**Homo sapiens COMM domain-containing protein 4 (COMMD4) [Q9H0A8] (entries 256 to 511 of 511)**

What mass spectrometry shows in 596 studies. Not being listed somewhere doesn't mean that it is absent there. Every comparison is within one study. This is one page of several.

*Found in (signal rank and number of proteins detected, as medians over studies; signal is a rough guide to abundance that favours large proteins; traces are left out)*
* THP-1 cells [rank 3300 of 6100 (8 studies, middle half 2900 to 3600)]
* CD34+ bone marrow cells [rank 2700 of 4100 (1 study)]
* glioma stem cells [rank 3900 of 8500 (2 studies, 3600 to 4200)]
* bronchial epithelial cells (Homo sapiens with Severe acute respiratory syndrome coronavirus 2) [rank 3100 of 5400 (1 study)]
* lung tumor [rank 3400 of 6600 (3 studies, 2800 to 3800)]
* MCF7 and T47D cells [rank 3600 of 7400 (1 study)]
* liver endothelial cells [rank 3900 of 8400 (1 study)]
* SET-2 cells [rank 3300 of 5900 (1 study)]
* MDA-MB-231 cells [rank 3200 of 5900 (17 studies, middle half 3000 to 3600)]
* MEL202 R625G-DEG cells [rank 3800 of 7900 (1 study)]
* skin-derived mast cells [rank 2700 of 4100 (1 study)]
* bronchial epithelial cells (Homo sapiens with Severe acute respiratory syndrome-related coronavirus) [rank 3100 of 5400 (1 study)]
* CD4+ T cells [rank 3700 of 7700 (2 studies, 2800 to 4700)]
* peripheral blood mononuclear cells [rank 3400 of 6300 (3 studies, 2900 to 3800)]
* HEK293 cells [rank 3600 of 7100 (26 studies, middle half 2900 to 4300)]
* SNU-C5 cells [rank 3800 of 8000 (1 study)]
* 22Rv1 cells [rank 3400 of 6300 (4 studies, 2300 to 4300)]
* thyroid gland [rank 2700 of 4000 (1 study)]
* kidney cortex [rank 3400 of 6200 (1 study)]
* U-87 MG cells [rank 3800 of 7900 (2 studies, 3700 to 3900)]
* liver sinusoidal endothelial cells [rank 3600 of 6800 (1 study)]
* fibroblasts [rank 3600 of 7000 (4 studies, 2100 to 3800)]
* ovarian tumor [rank 3700 of 7300 (3 studies, 3300 to 3900)]
* hepatic stellate cells [rank 3500 of 6400 (1 study)]
* NALM-6 cells [rank 3900 of 8100 (1 study)]
* lung endothelial cells [rank 4000 of 8500 (1 study)]
* pancreas [rank 3500 of 6300 (2 studies, 3000 to 3900)]
* exocrine pancreas parenchyma [rank 3400 of 5900 (1 study)]
* dermal lymphatic endothelial cells [rank 3000 of 4600 (1 study)]
* HFFF-TERT fibroblasts (Homo sapiens with human cytomegalovirus) [rank 3300 of 5800 (1 study)]
* T-REx-293 cells [rank 3700 of 7100 (2 studies, 2500 to 4800)]
* craniopharyngioma [rank 3200 of 5300 (1 study)]
* BT-20 cells [rank 3400 of 6000 (2 studies, 2200 to 4700)]
* A375R cells [rank 3300 of 5600 (1 study)]
* AGS cells [rank 3200 of 5300 (3 studies, 2800 to 3400)]
* A375 cells [rank 3400 of 6100 (11 studies, middle half 3000 to 3800)]
* brain endothelial cells [rank 4100 of 8500 (1 study)]
* memory T cells [rank 3300 of 5500 (1 study)]
* pelvis [rank 3200 of 5400 (1 study)]
* iPSC-derived neural cells [rank 4000 of 8300 (1 study)]
* UT-7 cells [rank 3400 of 5900 (1 study)]
* OCI-AML3 cells [rank 3100 of 5100 (2 studies, 2800 to 3500)]
* OPM-2 cells [rank 4000 of 8100 (1 study)]
* vertebra [rank 3400 of 5700 (1 study)]
* iPSC-derived neurons [rank 4000 of 8100 (3 studies, 3800 to 4200)]
* OCI-AML2 cells [rank 3500 of 6100 (1 study)]
* SIG-M5 cells [rank 3400 of 5800 (1 study)]
* carotid atherosclerotic plaque [rank 3000 of 4400 (1 study)]
* BT-549 cells [rank 3800 of 7200 (2 studies, 3200 to 4400)]
* Huh7 cells (Homo sapiens with Severe acute respiratory syndrome coronavirus 2) [rank 3400 of 5900 (2 studies, 2800 to 4000)]
* Ishikawa cells [rank 3700 of 6800 (1 study)]
* cultured cancer cells [rank 4100 of 8300 (1 study)]
* HCT116 cells [rank 3700 of 6700 (15 studies, middle half 2900 to 4200)]
* U251 cells [rank 3300 of 5400 (1 study)]
* SH-SY5Y cells [rank 3900 of 7500 (9 studies, middle half 3500 to 4500)]
* hTERT RPE-1 cells [rank 4000 of 7800 (2 studies, 3400 to 4500)]
* SUM159PT cells [rank 3400 of 5600 (5 studies, 2800 to 4200)]
* MEG-01 cells [rank 3900 of 7400 (1 study)]
* iPSC-derived midbrain dopaminergic neurons [rank 3700 of 6800 (2 studies, 3300 to 4200)]
* MDA-MB-231-LM2 cells [rank 3400 of 5600 (1 study)]
* temporal cortex [rank 3300 of 5300 (1 study)]
* myocardium [rank 3500 of 6000 (1 study)]
* TT cells [rank 4100 of 8100 (1 study)]
* AsPC-1 cells [rank 3700 of 6700 (1 study)]
* pancreatic stellate cells [rank 3000 of 4200 (1 study)]
* HUVEC-CS cells [rank 3500 of 5900 (1 study)]
* thoracic aorta [rank 3800 of 6800 (1 study)]
* GP2d cells [rank 3600 of 6200 (1 study)]
* IGROV1 cells [rank 3300 of 5200 (1 study)]
* A549 cells (Homo sapiens with Human adenovirus C serotype 5) [rank 3400 of 5600 (1 study)]
* KG-1a cells [rank 3600 of 6000 (1 study)]
* cancer cell lines [rank 3800 of 6900 (2 studies, 3100 to 4600)]
* lung microvascular endothelial cells [rank 3100 of 4600 (1 study)]
* naive T cells [rank 3400 of 5400 (1 study)]
* CD4+ CAR-T cells [rank 3300 of 5100 (1 study)]
* liver metastasis [rank 3900 of 7000 (1 study)]
* SK-MEL-2 cells [rank 3800 of 6600 (1 study)]
* telencephalic organoids [rank 3600 of 5900 (1 study)]
* THP-1 cells (Homo sapiens with Semliki Forest virus) [rank 3300 of 4900 (1 study)]
* SK-MEL-28 cells [rank 4900 of 11000 (1 study)]
* pancreatic cancer cells [rank 3900 of 7000 (2 studies, 3400 to 4400)]
* osteoblasts [rank 4000 of 7100 (1 study)]
* pancreatic duct-like organoids [rank 3400 of 5200 (2 studies, 2700 to 4000)]
* BT40 cells [rank 3200 of 4600 (1 study)]
* A-498 cells [rank 4100 of 7400 (1 study)]
* bone marrow mesenchymal stem cells [rank 4000 of 7100 (1 study)]
* CD8+ CAR-T cells [rank 3800 of 6400 (1 study)]
* pancreatic stroma [rank 3500 of 5300 (1 study)]
* exocrine pancreas [rank 3600 of 5800 (2 studies, 3200 to 4000)]
* colon goblet cells [rank 3900 of 6800 (1 study)]
* HEK293 Flp-In cells [rank 4400 of 8400 (1 study)]
* Burkitt lymphoma tumor [rank 3300 of 4900 (1 study)]
* iPSC-derived astrocytes [rank 4000 of 6900 (2 studies, 3900 to 4100)]
* pancreatic neuroendocrine neoplasm [rank 4000 of 7000 (1 study)]
* K562 cells [rank 4000 of 7000 (12 studies, middle half 3600 to 4500)]
* pancreatic islets [rank 4000 of 6900 (1 study)]
* AMO-1 cells [rank 3500 of 5300 (1 study)]
* WM239A cells [rank 4100 of 7200 (1 study)]
* SW1463 cells [rank 4500 of 8600 (1 study)]
* trophectoderm-like cells [rank 4500 of 8600 (1 study)]
* PSN1 cells [rank 4600 of 8900 (1 study)]
* dentate gyrus [rank 3400 of 4900 (1 study)]
* CD34+ hematopoietic stem/progenitor cells [rank 4100 of 7000 (1 study)]
* iPSC-derived midbrain progenitor cells [rank 4000 of 6700 (1 study)]
* PC-3 cells [rank 4200 of 7500 (5 studies, 2900 to 5100)]
* colorectal cancer organoids [rank 3900 of 6400 (1 study)]
* Calu-3 cells (Homo sapiens with Severe acute respiratory syndrome coronavirus 2) [rank 4200 of 7400 (3 studies, 3600 to 4900)]
* PEO1 cells [rank 3900 of 6300 (1 study)]
* cortical organoids [rank 3800 of 6100 (1 study)]
* iPSC-derived cardiomyocytes [rank 4600 of 8800 (2 studies, 3300 to 6000)]
* KG-1 cells [rank 3800 of 6000 (1 study)]
* HFFF2 cells [rank 4100 of 6700 (1 study)]
* ME-1 cells [rank 3800 of 5800 (1 study)]
* Panc 10.05 cells [rank 3700 of 5500 (1 study)]
* anterior lens capsule [rank 3700 of 5500 (1 study)]
* HEK293T cells (Homo sapiens with Severe acute respiratory syndrome coronavirus 2) [rank 3600 of 5200 (1 study)]
* articular chondrocytes [rank 4200 of 7200 (1 study)]
* OCI-Ly1 cells [rank 4500 of 7900 (1 study)]
* MDA-MB-468 cells [rank 4600 of 8200 (2 studies, 3700 to 5400)]
* prefrontal cortex [rank 4600 of 8500 (1 study)]
* Ewing sarcoma cells [rank 4300 of 7300 (1 study)]
* Huh7 cells [rank 4500 of 7900 (6 studies, 2900 to 5100)]
* SK-BR-3 cells [rank 3800 of 5600 (1 study)]
* intestinal epithelial cell monolayers [rank 3800 of 5500 (1 study)]
* giant cell tumor of bone cells [rank 4300 of 7000 (1 study)]
* H441 cells [rank 4500 of 7600 (1 study)]
* cancer-associated fibroblasts [rank 4100 of 6400 (1 study)]
* iPSC-derived dopaminergic neurons [rank 4800 of 8800 (1 study)]
* Calu-3 cells [rank 4500 of 7400 (2 studies, 4200 to 4700)]
* OV231 cells [rank 4400 of 7200 (1 study)]
* MelJuSo cells [rank 4300 of 6700 (1 study)]
* COR-L24 cells [rank 4800 of 8500 (1 study)]
* embryoid bodies [rank 4500 of 7200 (1 study)]
* induced pluripotent stem cells [rank 4600 of 7500 (8 studies, middle half 4200 to 4800)]
* osteosarcoma cells [rank 4400 of 7100 (1 study)]
* dermal microvascular endothelial cells [rank 4200 of 6500 (1 study)]
* BJ-5ta cells [rank 4200 of 6400 (1 study)]
* BE(2)-C cells [rank 4600 of 7400 (1 study)]
* liver spheroids [rank 4100 of 5900 (1 study)]
* transplanted colon organoids [rank 4400 of 6700 (1 study)]
* HPAC cells [rank 4200 of 6100 (1 study)]
* enteroids [rank 4200 of 6300 (1 study)]
* QBI-293 cells [rank 4500 of 7000 (1 study)]
* gastric cancer cell lines [rank 4600 of 7500 (1 study)]
* colon cancer cells [rank 4200 of 6100 (1 study)]
* SK-N-BE(2) cells [rank 4200 of 6000 (1 study)]
* HFFF2 cells (Homo sapiens with Human betaherpesvirus 5) [rank 4500 of 6800 (1 study)]
* renal proximal tubular epithelial cells (Homo sapiens with BK polyomavirus) [rank 4700 of 7500 (1 study)]
* SW620 cells [rank 4500 of 6800 (2 studies, 4000 to 5000)]
* TEX cells [rank 4500 of 6800 (1 study)]
* LP-1 cells [rank 4900 of 8100 (1 study)]
* fibroblasts (Homo sapiens with Human betaherpesvirus 5) [rank 4500 of 6900 (1 study)]
* iPSC-derived cardiac cells [rank 4500 of 6800 (1 study)]
* RC-K8 cells [rank 4900 of 7800 (1 study)]
* JJN-3 cells [rank 5100 of 8400 (1 study)]
* medulloblastoma tumor [rank 5000 of 8300 (1 study)]
* SU.86.86 cells [rank 5000 of 7900 (1 study)]
* D283 Med cells [rank 5500 of 9600 (1 study)]
* renal proximal tubular epithelial cells [rank 4900 of 7500 (1 study)]
* urothelial cells (Homo sapiens with BK polyomavirus) [rank 4900 of 7500 (1 study)]
* urothelial cells [rank 4900 of 7500 (1 study)]
* MIA PaCa-2 cells [rank 4700 of 7000 (3 studies, 3800 to 5000)]
* embryonic stem cells [rank 5400 of 9000 (3 studies, 4300 to 5700)]
* medulloblastoma [rank 5000 of 7700 (2 studies)]
* KYSE-270 cells [rank 5200 of 8300 (1 study)]
* VCaP cells [rank 4900 of 7100 (1 study)]
* KBM-7 cells [rank 5100 of 7500 (1 study)]
* valve interstitial cells [rank 5100 of 7600 (1 study)]
* SEM cells [rank 5300 of 8100 (1 study)]
* colon organoids [rank 5200 of 7500 (1 study)]
* NCI-H929 cells [rank 5600 of 8500 (1 study)]
* Mast97 cells [rank 5800 of 8700 (1 study)]

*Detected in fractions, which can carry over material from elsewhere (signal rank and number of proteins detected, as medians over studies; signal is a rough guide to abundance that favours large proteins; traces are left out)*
* Jurkat cells, extracellular vesicles [rank 640 of 3600 (1 study)]
* IMR-90 cells, insoluble fraction [rank 1200 of 7300 (1 study)]
* A549 cells, early endosomes (Homo sapiens with Influenza A virus) [rank 1700 of 7400 (1 study)]
* A549 cells, late endosomes (Homo sapiens with Influenza A virus) [rank 1700 of 7200 (1 study)]

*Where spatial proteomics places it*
* cytosol [SGBS preadipocytes, iNeurons]

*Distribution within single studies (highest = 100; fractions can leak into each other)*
* foreskin fibroblasts 100, embryoid bodies 34, induced pluripotent stem cells 29
* RKO cells 100, induced pluripotent stem cells 17, HT-29 cells 15
* foreskin fibroblasts 100, embryoid bodies 58, embryonic stem cells 43
* foreskin fibroblasts 100, embryoid bodies 65, embryonic stem cells 42
* SD-1 cells 100, ML-2 cells 83, EOL-1 cells 81, U-937 cells 80, down to RS4;11 cells 23
* TT cells 100, COR-L24 cells 67, SU.86.86 cells 54, KYSE-270 cells 42
* HUVEC 100, iPSC-derived endothelial cells 91, induced pluripotent stem cells 21
* PLC/PRF/5 cells 100, HLF cells 87, HuH-6 cells 79, Hep3B cells 55, down to SNU-387 cells 36
* NCI-H2030 cells 100, A431 cells 94, LPS141 cells 92, SK-MEL-147 cells 90, down to K562 cells 33
* PLC/PRF/5 cells 100, HLF cells 87, Huh-6 cells 79, Hep3B cells 55, down to PH5CM-LTb1 cells 22
* fractions of neural stem cells: cytosol 100, whole 91, nucleus 39
* NOMO-1 cells 100, MOLM-16 cells 84, K562 cells 47

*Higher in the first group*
* EBV infection (4 days) vs uninfected, in primary B cells isolated from human peripheral blood and cultured: 1.4× (n=3)
* EBV infection (7 days) vs uninfected, in primary B cells isolated from human peripheral blood and cultured: 1.4× (n=3)
* EBV infection (14 days) vs uninfected, in primary B cells isolated from human peripheral blood and cultured: 1.4× (n=3)
* embryoid body differentiation vs undifferentiated stem cells, in embryoid bodies differentiated from human H9 embryonic stem cells vs human H9 embryonic stem cells: 1.3× (n=3)
* embryoid body differentiation vs undifferentiated stem cells, in embryoid bodies differentiated from human HS980 embryonic stem cells vs human HS980 embryonic stem cells: 1.5× (n=3)
* BRG1 knockout after 8 months vs early time point, in human HCT116 colorectal cancer cells: 1.4× (n=2)
* heat shock vs control, in crude chromatin fraction of human HEK293 cells: 4× (n=3)
* heat shock followed by recovery vs control, in crude chromatin fraction of human HEK293 cells: 4.6× (n=3)
* MG132 vs DMSO in complete medium, in human HEK293T cells: 1.7× (n=4)
* MG132 vs DMSO in cysteine-free medium, in human HEK293T cells: 2.6× (n=4)
* PSTK knockout vs wild type, in human HT-1080 cells: 1.7× (n=5)
* day 1 vs day 0 of neuronal differentiation, in H9 human embryonic stem cells differentiating into induced neurons by NGN2 induction: 1.4× (n=2)
* day 2 vs day 0 of neuronal differentiation, in H9 human embryonic stem cells differentiating into induced neurons by NGN2 induction: 2.1× (n=2)
* day 4 vs day 0 of neuronal differentiation, in H9 human embryonic stem cells differentiating into induced neurons by NGN2 induction: 2.2× (n=2)
* day 6 vs day 0 of neuronal differentiation, in H9 human embryonic stem cells differentiating into induced neurons by NGN2 induction: 1.7× (n=2); this study has 3 more such comparisons
* day 7 of neuronal induction vs undifferentiated iPSCs, in human iPSC-derived cells carrying doxycycline-inducible NGN2, cultured feeder-free: 1.6× (n=3)
* day 14 of neuronal induction vs undifferentiated iPSCs, in human iPSC-derived cells carrying doxycycline-inducible NGN2, cultured feeder-free: 1.6× (n=3)
* iPSC-derived endothelial cells (day 21) vs undifferentiated iPSCs, in human iPSC-derived endothelial cells vs human induced pluripotent stem cells: 3.6× (n=3)
* day 17 of differentiation vs day 0, in human induced pluripotent stem cells differentiated into keratinocytes in culture: 2.1× (n=5)
* day 3 of neuronal differentiation vs undifferentiated iPSCs, in human KOLF2.1J iPSCs differentiated into neurons in culture: 2.4× (n=5)
* ATP6V1E1 knockdown vs non-targeting control, in lysosomes isolated by Lyso-IP from human K562 CRISPRi cells (total lysosomal extract): 1.4× (n=3)
* radioresistant vs parental (radiosensitive), in human MDA-MB-231 triple-negative breast cancer cells: 1.6× (n=3)
* palbociclib alone (enlarged) vs palbociclib plus Torin1 for 6 days, in human RPE1 cells arrested in G1 with palbociclib: 1.3× (n=3)
* enlarged cells vs contact-inhibited cells, both in palbociclib for 6 days, in human RPE1 cells arrested in G1 with palbociclib: 1.3× (n=3)
* MZ1-resistant vs parental, in human SUM159 breast cancer cells: 1.6× (n=4)
* 2% DMSO vs N2B27 medium without DMSO, in human naive pluripotent stem cells differentiated in 2D culture toward trophectoderm: 2×

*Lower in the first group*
* 22Rv1 prostate cancer cells vs benign RWPE-1 cells, both in MEM, in human 22Rv1 prostate cancer cells vs human RWPE-1 benign prostate epithelial cells: 1.9× (n=3)
* rosiglitazone vs solvent control, in adipocytes differentiated in culture from stromal vascular fraction cells of human subcutaneous adipose tissue: 1.5× (n=7)
* neoplastic parenchyma vs histologically healthy acinar parenchyma, in microdissected parenchymal regions of pancreas from pancreatic ductal adenocarcinoma patients: 1.5× (n=9)
* Alzheimer's disease (Braak 4-6) vs non-demented controls (Braak 0-3), in frontal cortex tissue homogenates from human donors: 2.4× (n=30)
* cerebral amyloid angiopathy vs non-demented controls (Braak 0-3), in frontal cortex tissue homogenates from human donors: 2.1× (n=5)
* PHD2 and GSTP1 double knockout vs control, in human HT29 colorectal cancer cells: 1.5× (n=3)
* induced hepatocytes vs iPSCs, both control, in induced hepatocytes differentiated from human iPSCs in culture vs human induced pluripotent stem cells: 1.6× (n=5)
* iPSC 201B7 vs parental dermal fibroblasts, in human induced pluripotent stem cells 201B7 vs human dermal fibroblasts HDF1388 in culture: 4× (n=3)
* day 7 of differentiation vs day 0 iPSCs, in human Ff-I01 iPSCs differentiated into hepatocyte-like cells in 2D culture: 1.5× (n=3)
* day 9 of differentiation vs day 0 iPSCs, in human Ff-I01 iPSCs differentiated into hepatocyte-like cells in 2D culture: 1.5× (n=3)
* day 11 of differentiation vs day 0 iPSCs, in human Ff-I01 iPSCs differentiated into hepatocyte-like cells in 2D culture: 1.8× (n=3)
* day 13 of differentiation vs day 0 iPSCs, in human Ff-I01 iPSCs differentiated into hepatocyte-like cells in 2D culture: 1.7× (n=3)
* day 17 of differentiation vs day 0 iPSCs, in human Ff-I01 iPSCs differentiated into hepatocyte-like cells in 2D culture: 2.2× (n=2)
* LIN28A shRNA knockdown vs scrambled shRNA, in human imatinib-resistant ImR K562 cells transduced with shRNA: 1.8× (n=3)
* differentiation day 2 (48 h) vs proliferating myoblasts (day -1), in immortalized human KM155C25 skeletal muscle satellite cells: 1.3× (n=3)
* differentiation day 3 (72 h) vs proliferating myoblasts (day -1), in immortalized human KM155C25 skeletal muscle satellite cells: 1.3× (n=3)
* differentiation day 4 (96 h) vs proliferating myoblasts (day -1), in immortalized human KM155C25 skeletal muscle satellite cells: 1.3× (n=3)
* LNCaP prostate cancer cells vs benign RWPE-1 cells, both in MEM, in human LNCaP prostate cancer cells vs human RWPE-1 benign prostate epithelial cells: 1.6× (n=3)
* day 15 of differentiation vs day 0, wild type, in human LUHMES cells differentiated towards neurons in culture: 2.4× (n=3)
* PC3 prostate cancer cells vs benign RWPE-1 cells, both in MEM, in human PC3 prostate cancer cells vs human RWPE-1 benign prostate epithelial cells: 1.5× (n=3)
* temozolomide for 6 days vs untreated, in human U251 glioblastoma cells under continuous temozolomide treatment: 2.4× (n=5)
* reconditioning with whole blood vs decellularized, in tissue-engineered human veins: 1.3× (n=15)

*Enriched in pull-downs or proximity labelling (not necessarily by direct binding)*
* heparin pull-down vs biotin alone, in pull-downs with NeutrAvidin beads from lysates of human bone marrow stromal cells: quantified only in heparin (n=5)
* wild-type SNX17 C-terminal peptide pull-down vs L470G mutant peptide pull-down, in anti-streptavidin peptide pull-downs from human HEK293T cell lysate: 5.7× (n=3)
* TOMM22-FLAG pull-down vs empty vector pull-down, in anti-FLAG pull-downs from mitochondria of human HEK293T cells: 2.4× (n=4)

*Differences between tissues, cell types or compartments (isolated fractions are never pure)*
* nucleus vs cytosol, resting cells, in Homo sapiens CD4+ T cells: 3.3× lower (n=3)
* membrane/organelle fraction vs cytosol, resting cells, in Homo sapiens CD4+ T cells: 3.1× lower (n=3)
* fibroblasts vs iPSCs, in Homo sapiens: 3.5× higher (n=3)
* foreskin fibroblasts vs H9 embryonic stem cells, in Homo sapiens: 2.3× higher (n=3)
* foreskin fibroblasts vs HS980 embryonic stem cells, in Homo sapiens: 2.4× higher (n=3)
* microsomes vs cell lysate, in human HEK293T cells expressing cleavable epitope-tagged REEP5: 1.4× lower (n=3)
* hepatic stellate cells vs hepatocytes, in Homo sapiens: quantified only in Stellate cells (n=3)
* HUVECs vs iPSCs, in Homo sapiens: 4.3× higher (n=3)
* KURAMOCHI vs OVSAHO cells, in Homo sapiens: 2.2× lower (n=6)
* KURAMOCHI vs NIHOVCAR3 cells, in Homo sapiens: 2.2× lower (n=6)
* MoVes vs small EVs, in extracellular vesicles from human MDA-MB-231 breast cancer cells: 2× higher (n=3)
* nucleus vs whole cell input, in human neural stem cells: 2.2× lower (n=4)
* nucleus vs cytosol, in human neural stem cells: 2.6× lower (n=4)
* hSYN1::dTomato+ neurons vs SOX2::EGFP+ progenitors at day 40, in Homo sapiens: 1.6× lower (n=3)
* PC3 vs 22RV1 cells, both vehicle controls in full medium, in Homo sapiens: 2× lower (n=2)
* RKO cells vs iPSCs, in Homo sapiens: 5.7× higher (n=3)